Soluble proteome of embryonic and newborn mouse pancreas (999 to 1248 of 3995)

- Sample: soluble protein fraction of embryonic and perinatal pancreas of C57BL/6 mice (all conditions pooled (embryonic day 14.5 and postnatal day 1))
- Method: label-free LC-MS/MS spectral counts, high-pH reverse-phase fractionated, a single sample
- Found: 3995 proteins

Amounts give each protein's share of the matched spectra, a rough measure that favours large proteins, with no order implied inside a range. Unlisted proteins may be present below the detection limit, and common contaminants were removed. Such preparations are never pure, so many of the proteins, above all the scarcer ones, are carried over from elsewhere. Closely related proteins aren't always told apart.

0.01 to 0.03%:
- Abcf2 ATP-binding cassette sub-family F member 2
- Acad9 Complex I assembly factor ACAD9, mitochondrial	annotated in: mitochondrion
- Acat2 Acetyl-CoA acetyltransferase, cytosolic	annotated in: cytoplasm and cytosol
- Adss2 Adenylosuccinate synthetase isozyme 2	annotated in: cytoplasm and mitochondrion
- Agps Alkyldihydroxyacetonephosphate synthase, peroxisomal
- Agrn Agrin	annotated in: synapse and cell membrane
- Ak3 GTP:AMP phosphotransferase AK3, mitochondrial	annotated in: mitochondrion
- Aldh1l2 Mitochondrial 10-formyltetrahydrofolate dehydrogenase	annotated in: mitochondrion
- Aldh4a1 Delta-1-pyrroline-5-carboxylate dehydrogenase, mitochondrial	annotated in: mitochondrion
- Alg2 Alpha-1,3/1,6-mannosyltransferase ALG2	annotated in: endoplasmic reticulum
- Anapc5 Anaphase-promoting complex subunit 5	annotated in: nucleus and cytoplasm
- Anp32a Acidic leucine-rich nuclear phosphoprotein 32 family member A
- Anp32e Acidic leucine-rich nuclear phosphoprotein 32 family member E	annotated in: cytoplasm and nucleus
- Ap1g1 AP-1 complex subunit gamma-1
- Ap1m1 AP-1 complex subunit mu-1	annotated in: Golgi and cytoplasmic vesicle
- Ap2a1 AP-2 complex subunit alpha-1	annotated in: cell membrane and membrane
- Ap2m1 AP-2 complex subunit mu	annotated in: cell membrane and membrane
- Apex1 DNA repair nuclease/redox regulator APEX1	annotated in: nucleus and nucleolus
- Apool MICOS complex subunit Mic27	annotated in: mitochondrion
- Aqr RNA helicase aquarius	annotated in: nucleus and nucleoplasm
- Arf4 ADP-ribosylation factor 4	annotated in: Golgi and membrane
- Arhgap1 Rho GTPase-activating protein 1	annotated in: cytoplasm
- Arhgef1 Rho guanine nucleotide exchange factor 1	annotated in: cytoplasm and membrane
- Asl Argininosuccinate lyase
- Ass1 Argininosuccinate synthase	annotated in: cytoplasm and cytosol
- Atp1b1 Sodium/potassium-transporting ATPase subunit beta-1	annotated in: cell membrane and apical cell membrane
- Atxn2l Ataxin-2-like protein	annotated in: membrane and cytoplasm
- Btf3l4 Transcription factor BTF3 homolog 4
- Capzb F-actin-capping protein subunit beta	annotated in: cytoplasm and cytoskeleton
- Cars1 Cysteine--tRNA ligase, cytoplasmic	annotated in: cytoplasm
- Cdc42bpb Serine/threonine-protein kinase MRCK beta	annotated in: cytoplasm and cell membrane
- Chga Chromogranin-A	annotated in: cytoplasmic vesicle and secretory vesicle
- Chtop Uncharacterized protein
- Clasp1 CLIP-associating protein 1	annotated in: cytoplasm and cytoskeleton
- Clic1 Chloride intracellular channel protein 1	annotated in: nucleus and cytoplasm
- Clic4 Chloride intracellular channel protein 4	annotated in: cytoplasm and cytoskeleton
- Clip1 CAP-Gly domain-containing linker protein 1	annotated in: cytoplasm and cytoskeleton
- Cma1 Chymase
- Cndp2 Cytosolic non-specific dipeptidase	annotated in: cytoplasm
- Cnn3 Calponin-3
- Cnpy2 Protein canopy homolog 2	annotated in: endoplasmic reticulum
- Copg2 Coatomer subunit gamma-2	annotated in: cytoplasm and cytosol
- Cpsf1 Cleavage and polyadenylation specificity factor subunit 1	annotated in: nucleus and nucleoplasm
- Cpsf6 Cleavage and polyadenylation specificity factor subunit 6	annotated in: nucleus and nucleoplasm
- Csnk2a2 Casein kinase II subunit alpha'	annotated in: nucleus and cytoplasm
- Ctage5 Cutaneous T-cell lymphoma-associated antigen 5 homolog
- Ctnnbl1 Beta-catenin-like protein 1	annotated in: nucleus
- Ctps2 CTP synthase 2
- Cul5 Cullin-5	annotated in: nucleus
- Dbi Acyl-CoA-binding protein	annotated in: endoplasmic reticulum and Golgi
- Dbnl Drebrin-like protein	annotated in: cytoplasm and cytoskeleton
- Ddx18 ATP-dependent RNA helicase DDX18	annotated in: nucleus and nucleolus
- Dek Protein DEK	annotated in: nucleus
- Dhx36 ATP-dependent DNA/RNA helicase DHX36	annotated in: nucleus and cytoplasm
- Dis3 Exosome complex exonuclease RRP44	annotated in: cytoplasm and nucleus
- Dlat Dihydrolipoyllysine-residue acetyltransferase component of pyruvate dehydrogenase complex, mitochondrial	annotated in: mitochondrion
- Dnm2 Dynamin-2
- Dpm1 Dolichol-phosphate mannosyltransferase subunit 1	annotated in: endoplasmic reticulum
- Dpp4 Dipeptidyl peptidase 4	annotated in: secreted and cell membrane
- Dsg2 Desmoglein-2	annotated in: cell membrane and cell junction
- Eci1 Enoyl-CoA delta isomerase 1, mitochondrial	annotated in: mitochondrion
- Eea1 Early endosome antigen 1	annotated in: cytoplasm and early endosome membrane
- Eif2a Eukaryotic translation initiation factor 2A
- Eif4e Eukaryotic translation initiation factor 4E	annotated in: cytoplasm and p-body
- Eif4g3 Eukaryotic translation initiation factor 4 gamma 3
- Eif4h Eukaryotic translation initiation factor 4H	annotated in: cytoplasm and perinuclear region
- Elp3 Elongator complex protein 3	annotated in: cytoplasm and nucleus
- Eml4 Echinoderm microtubule-associated protein-like 4
- Enah Protein enabled homolog
- Epb41l3 Band 4.1-like protein 3	annotated in: cytoplasm and cytoskeleton
- Faf2 FAS-associated factor 2	annotated in: cytoplasm and lipid droplet
- Fam162a Protein FAM162A	annotated in: mitochondrion
- Fam98b Protein FAM98B	annotated in: nucleus and cytoplasm
- Fat4 Protocadherin Fat 4	annotated in: membrane
- Fbn1 Fibrillin-1	annotated in: secreted and extracellular space
- Fdps Farnesyl pyrophosphate synthase	annotated in: cytoplasm
- Fen1 Flap endonuclease 1
- Fmr1 Fragile X messenger ribonucleoprotein 1	annotated in: cytoplasm and cytoplasmic ribonucleoprotein granule
- Gap43 Neuromodulin	annotated in: cell membrane and cell projection
- Gatd3 Glutamine amidotransferase-like class 1 domain-containing protein 3, mitochondrial	annotated in: mitochondrion
- Gbf1 Golgi-specific brefeldin A-resistance guanine nucleotide exchange factor 1	annotated in: Golgi and endoplasmic reticulum
- Gemin5 Gem-associated protein 5
- Ggh Gamma-glutamyl hydrolase	annotated in: secreted and extracellular space
- Glg1 Golgi apparatus protein 1
- Glod4 Glyoxalase domain-containing protein 4	annotated in: mitochondrion
- Gna11 Guanine nucleotide-binding protein subunit alpha-11	annotated in: cell membrane and cytoplasm
- Gnas Guanine nucleotide-binding protein G(s) subunit alpha isoforms short	annotated in: cell membrane
- Golga4 Golgin subfamily A member 4	annotated in: cytoplasm and Golgi
- Grpel1 GrpE protein homolog 1, mitochondrial	annotated in: mitochondrion
- Gspt1 Eukaryotic peptide chain release factor GTP-binding subunit ERF3A
- Gsto1 Glutathione S-transferase omega-1	annotated in: cytoplasm and cytosol
- Gtpbp4 GTP-binding protein 4	annotated in: nucleus and nucleolus
- Hadh Hydroxyacyl-coenzyme A dehydrogenase, mitochondrial	annotated in: mitochondrion and nucleus
- Hip1 Huntingtin-interacting protein 1	annotated in: cytoplasm and nucleus
- Hmgb3 High mobility group protein B3	annotated in: nucleus and chromosome
- Hnrnph3 MCG11326, isoform CRA_a
- Hnrnpul1 Heterogeneous nuclear ribonucleoprotein U-like protein 1	annotated in: nucleus
- Iars2 Isoleucine--tRNA ligase, mitochondrial	annotated in: mitochondrion
- Ints1 Integrator complex subunit 1	annotated in: nucleus
- Ints3 Integrator complex subunit 3	annotated in: nucleus and cytoplasm
- Itgb4 Integrin beta-4	annotated in: cell membrane and cell junction
- Jpt2 Jupiter microtubule associated homolog 2	annotated in: cytoplasm and nucleus
- Kdm1a Lysine-specific histone demethylase 1A
- Kif15 Kinesin-like protein KIF15	annotated in: cytoplasm and cytoskeleton
- Las1l Ribosomal biogenesis protein LAS1L	annotated in: nucleus and nucleolus
- Lcp1 Plastin-2	annotated in: cytoplasm and cytoskeleton
- Ldhb L-lactate dehydrogenase B chain	annotated in: cytoplasm and mitochondrion
- Letm1 Mitochondrial proton/calcium exchanger protein	annotated in: mitochondrion
- Lima1 LIM domain and actin-binding protein 1	annotated in: cytoplasm and cell junction
- Luc7l2 Putative RNA-binding protein Luc7-like 2	annotated in: nucleus and nucleoplasm
- Lum Lumican	annotated in: secreted and extracellular space
- Maoa Amine oxidase [flavin-containing] A	annotated in: mitochondrion
- Map2k1 Dual specificity mitogen-activated protein kinase kinase 1	annotated in: cytoplasm and cytoskeleton
- Mbd3 Methyl-CpG-binding domain protein 3
- Mcam Cell surface glycoprotein MUC18	annotated in: membrane
- Mest Mesoderm-specific transcript protein	annotated in: endoplasmic reticulum
- Metap2 Methionine aminopeptidase 2	annotated in: cytoplasm
- Mpst 3-mercaptopyruvate sulfurtransferase	annotated in: cytoplasm and mitochondrion
- Mta2 Metastasis-associated protein MTA2	annotated in: nucleus
- Mtap S-methyl-5'-thioadenosine phosphorylase	annotated in: cytoplasm and nucleus
- Myef2 Myelin expression factor 2
- Naalad2 N-acetylated-alpha-linked acidic dipeptidase 2	annotated in: cell membrane
- Ncln BOS complex subunit NCLN	annotated in: endoplasmic reticulum
- Ndufa10 NADH dehydrogenase [ubiquinone] 1 alpha subcomplex subunit 10, mitochondrial	annotated in: mitochondrion
- Ndufa6 NADH dehydrogenase [ubiquinone] 1 alpha subcomplex subunit 6	annotated in: mitochondrion
- Ndufa8 NADH dehydrogenase [ubiquinone] 1 alpha subcomplex subunit 8	annotated in: mitochondrion
- Ndufv1 NADH dehydrogenase [ubiquinone] flavoprotein 1, mitochondrial
- Nherf1 Na(+)/H(+) exchange regulatory cofactor NHE-RF1	annotated in: cytoplasm and apical cell membrane
- Nipbl Nipped-B-like protein	annotated in: nucleus and chromosome
- Nrdc Nardilysin	annotated in: mitochondrion and cell projection
- Nsdhl Sterol-4-alpha-carboxylate 3-dehydrogenase, decarboxylating	annotated in: endoplasmic reticulum and lipid droplet
- Nup54 Nuclear pore complex protein Nup54	annotated in: nucleus and nuclear pore complex
- Nvl Nuclear valosin-containing protein-like	annotated in: nucleus and nucleolus
- Nxn Nucleoredoxin	annotated in: cytoplasm and cytosol
- Obsl1 Obscurin-like protein 1	annotated in: cytoplasm and perinuclear region
- Ogdhl Protein Ogdhl
- Ogt UDP-N-acetylglucosamine--peptide N-acetylglucosaminyltransferase 110 kDa subunit	annotated in: cytoplasm and nucleus
- Pafah1b3 Platelet-activating factor acetylhydrolase IB subunit alpha1	annotated in: cytoplasm
- Pak2 Serine/threonine-protein kinase PAK 2	annotated in: cytoplasm and nucleus
- Parva Alpha-parvin	annotated in: cell junction and focal adhesion
- Pcca Propionyl-CoA carboxylase alpha chain, mitochondrial	annotated in: mitochondrion
- Pdcd5 Programmed cell death protein 5
- Pdha1 Pyruvate dehydrogenase E1 component subunit alpha, somatic form, mitochondrial	annotated in: mitochondrion
- Peg3 Paternally-expressed gene 3 protein	annotated in: nucleus and cytoplasm
- Pelp1 Proline-, glutamic acid- and leucine-rich protein 1	annotated in: nucleus and nucleolus
- Pex14 Peroxisomal membrane protein PEX14	annotated in: peroxisome
- Pgls 6-phosphogluconolactonase	annotated in: cytoplasm
- Plaa Phospholipase A-2-activating protein	annotated in: nucleus and cytoplasm
- Plod1 Procollagen-lysine,2-oxoglutarate 5-dioxygenase 1	annotated in: rough endoplasmic reticulum membrane
- Pls3 Plastin-3
- Poldip3 Polymerase delta-interacting protein 3	annotated in: nucleus and cytoplasm
- Ppa1 Inorganic pyrophosphatase	annotated in: cytoplasm
- Ppa2 Inorganic pyrophosphatase 2, mitochondrial	annotated in: mitochondrion
- Ppp1r7 Protein phosphatase 1 regulatory subunit 7	annotated in: nucleus
- Ppp1r9b Neurabin-2	annotated in: cytoplasm and cytoskeleton
- Ppp2cb Serine/threonine-protein phosphatase 2A catalytic subunit beta isoform	annotated in: cytoplasm and nucleus
- Prdx5 Peroxiredoxin-5, mitochondrial	annotated in: mitochondrion and cytoplasm
- Prkaca cAMP-dependent protein kinase catalytic subunit alpha	annotated in: cytoplasm and cell membrane
- Prkar1a cAMP-dependent protein kinase type I-alpha regulatory subunit	annotated in: cell membrane
- Prpf4 U4/U6 small nuclear ribonucleoprotein Prp4	annotated in: nucleus
- Prpf40a Pre-mRNA-processing factor 40 homolog A	annotated in: nucleus
- Prps2 Ribose-phosphate pyrophosphokinase 2
- Prrc2a Protein PRRC2A
- Psmb2 Proteasome subunit beta type-2	annotated in: cytoplasm and nucleus
- Psmd14 26S proteasome non-ATPase regulatory subunit 14
- Psmd7 26S proteasome non-ATPase regulatory subunit 7
- Psme3 Proteasome activator complex subunit 3	annotated in: nucleus and cytoplasm
- Pspc1 Paraspeckle component 1	annotated in: nucleus and nucleolus
- Ptprf Receptor-type tyrosine-protein phosphatase F	annotated in: membrane
- Ptrh2 Peptidyl-tRNA hydrolase 2, mitochondrial	annotated in: mitochondrion
- Pum3 Pumilio homolog 3	annotated in: nucleus and nucleolus
- Purb Transcriptional regulator protein Pur-beta	annotated in: nucleus
- Pxdn Peroxidasin homolog	annotated in: secreted and extracellular space
- Qsox1 Sulfhydryl oxidase 1	annotated in: Golgi and secreted
- Rab18 Ras-related protein Rab-18	annotated in: endoplasmic reticulum and Golgi
- Rab5a Ras-related protein Rab-5A	annotated in: cell membrane and early endosome membrane
- Rad50 DNA repair protein RAD50	annotated in: nucleus and chromosome
- Raver1 Ribonucleoprotein PTB-binding 1	annotated in: nucleus and cytoplasm
- Rbm14 RNA-binding protein 14	annotated in: nucleus and nucleolus
- Rbm39 RNA-binding protein 39	annotated in: nucleus
- Rbp1 Retinol-binding protein 1	annotated in: cytoplasm and lipid droplet
- Reep5 Receptor accessory protein 5, isoform CRA_a
- Reg1 Lithostathine-1	annotated in: secreted
- Rhoa Transforming protein RhoA	annotated in: cell membrane and cytoplasm
- Rnf40 E3 ubiquitin-protein ligase BRE1B	annotated in: nucleus
- Rpa1 Replication protein A 70 kDa DNA-binding subunit
- Rpl18a Large ribosomal subunit protein eL20	annotated in: cytoplasm
- Rpl30 Large ribosomal subunit protein eL30	annotated in: cytoplasm
- Rpl35 Large ribosomal subunit protein uL29	annotated in: cytoplasm
- Rpl38 Large ribosomal subunit protein eL38	annotated in: cytoplasm
- Rprd1b Regulation of nuclear pre-mRNA domain-containing protein 1B	annotated in: nucleus
- Rsl1d1 Ribosomal L1 domain-containing protein 1	annotated in: nucleus and nucleolus
- RTRAF RNA transcription, translation and transport factor protein	annotated in: nucleus and cytoplasm
- Sart1 U4/U6.U5 tri-snRNP-associated protein 1	annotated in: nucleus
- Scg3 Secretogranin-3	annotated in: cytoplasmic vesicle and secretory vesicle
- Scgn Secretagogin	annotated in: cytoplasm and secreted
- Sdhb Succinate dehydrogenase [ubiquinone] iron-sulfur subunit, mitochondrial	annotated in: mitochondrion
- Sec63 Translocation protein SEC63 homolog	annotated in: endoplasmic reticulum
- Serpina6 Corticosteroid-binding globulin	annotated in: secreted
- Skp1 S-phase kinase-associated protein 1
- Slk STE20-like serine/threonine-protein kinase	annotated in: cytoplasm
- Smek1 Serine/threonine-protein phosphatase 4 regulatory subunit 3A
- Smu1 WD40 repeat-containing protein SMU1	annotated in: cytoplasm and nucleus
- Snrpg Small nuclear ribonucleoprotein G	annotated in: cytoplasm and cytosol
- Snx2 Sorting nexin-2	annotated in: early endosome membrane and cell projection
- Snx6 Sorting nexin-6	annotated in: early endosome membrane and cytoplasmic vesicle
- Spag9 C-Jun-amino-terminal kinase-interacting protein 4	annotated in: cytoplasm and perinuclear region
- Spr Sepiapterin reductase	annotated in: cytoplasm
- Sri Sorcin	annotated in: cytoplasm and sarcoplasmic reticulum membrane
- Srp72 Protein Srp72
- Srpra Signal recognition particle receptor subunit alpha	annotated in: endoplasmic reticulum
- St13 Hsc70-interacting protein
- Stmn1 Stathmin
- Strn3 Striatin-3	annotated in: cytoplasm and membrane
- Sun1 SUN domain-containing protein 1	annotated in: nucleus and cytoplasmic vesicle
- Sun2 SUN domain-containing protein 2	annotated in: nucleus and endosome membrane
- Tbca Tubulin-specific chaperone A	annotated in: cytoplasm and cytoskeleton
- Tcea1 Transcription elongation factor A protein 1	annotated in: nucleus
- Tecr Very-long-chain enoyl-CoA reductase	annotated in: endoplasmic reticulum
- Thop1 Thimet oligopeptidase	annotated in: cytoplasm
- Timm50 Mitochondrial import inner membrane translocase subunit TIM50	annotated in: mitochondrion
- Tjp2 Tight junction protein 2	annotated in: cell junction and adherens junction
- Tmem43 Transmembrane protein 43	annotated in: endoplasmic reticulum and nucleus
- Tmtc3 Protein O-mannosyl-transferase TMTC3	annotated in: membrane and endoplasmic reticulum
- Tomm40 Mitochondrial import receptor subunit TOM40 homolog	annotated in: mitochondrion
- Tpd52l2 Tumor protein D54
- Trrap Transformation/transcription domain-associated protein
- Tsn Translin	annotated in: cytoplasm and nucleus
- Tubb2a Tubulin beta-2A chain	annotated in: cytoplasm and cytoskeleton
- Twf1 Twinfilin-1	annotated in: cytoplasm and cytoskeleton
- Txndc12 Thioredoxin domain-containing protein 12	annotated in: endoplasmic reticulum
- Uba6 Ubiquitin-like modifier-activating enzyme 6
- Ube2l3 Ubiquitin-conjugating enzyme E2 L3	annotated in: nucleus and cytoplasm
- Ube2n Ubiquitin-conjugating enzyme E2 N	annotated in: nucleus and cytoplasm
- Ube4b Ubiquitin conjugation factor E4 B	annotated in: cytoplasm and nucleus
- Ugt2b34 Protein Ugt2b34
- Uqcr10 Cytochrome b-c1 complex subunit 9	annotated in: mitochondrion
- Uqcrfs1 Cytochrome b-c1 complex subunit Rieske, mitochondrial	annotated in: mitochondrion
- Virma Protein virilizer homolog	annotated in: nucleus and nucleoplasm
- Vrk1 Serine/threonine-protein kinase VRK1	annotated in: nucleus and cytoplasm
- Vtn Vitronectin	annotated in: secreted and extracellular space
- Wars1 Tryptophan--tRNA ligase, cytoplasmic	annotated in: cytoplasm
- Wdr1 WD repeat-containing protein 1	annotated in: cytoplasm and cytoskeleton
- Xpnpep1 Xaa-Pro aminopeptidase 1	annotated in: cytoplasm and cytosol
- Xpo4 Exportin-4	annotated in: cytoplasm and nucleus
- Xrcc6 X-ray repair cross-complementing protein 6	annotated in: nucleus and chromosome
- Zc3h18 RIKEN cDNA 5830416A07, isoform CRA_c
- Zfr Zinc finger RNA-binding protein	annotated in: nucleus and cytoplasm
- Zw10 Centromere/kinetochore protein zw10 homolog	annotated in: cytoplasm and endoplasmic reticulum
- Zyx Zyxin	annotated in: cytoplasm and cytoskeleton